**Felis catus ARL1 (ADP-ribosylation factor-like protein 1) [A0A2I2UYM5]**

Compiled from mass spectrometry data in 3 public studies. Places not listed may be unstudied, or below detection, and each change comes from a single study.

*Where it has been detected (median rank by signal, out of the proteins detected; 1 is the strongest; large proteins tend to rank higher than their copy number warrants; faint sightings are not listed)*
blood serum	rank 380 of 1600 (1 study)
skeletal muscle	rank 1000 of 2100 (1 study)
oocytes	rank 1600 of 3200 (1 study)